LOC_Os03g37970 (60S ribosomal protein L13), Oryza sativa

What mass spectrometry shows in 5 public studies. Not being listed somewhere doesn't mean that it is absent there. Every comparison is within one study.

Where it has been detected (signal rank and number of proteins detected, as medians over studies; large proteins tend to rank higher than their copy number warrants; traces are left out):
- shoot (Oryza sativa with Rhizoctonia solani) [no. 400 of 4300 (1 study)]
- shoot [no. 570 of 4300 (1 study)]
- leaf (Oryza sativa with Schizotetranychus oryzae) [no. 290 of 510 (1 study)]
- leaf [no. 900 of 2900 (3 studies, 230 to 1700)]
- leaf (Oryza sativa with Magnaporthe oryzae) [no. 1100 of 2300 (1 study)]
- anther [no. 1100 of 1700 (1 study)]

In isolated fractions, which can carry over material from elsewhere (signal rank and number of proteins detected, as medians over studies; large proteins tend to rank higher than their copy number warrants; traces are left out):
- shoot, extracellular vesicles [no. 80 of 3900 (1 study)]
- shoot, extracellular vesicles (Oryza sativa with Rhizoctonia solani) [no. 130 of 3300 (1 study)]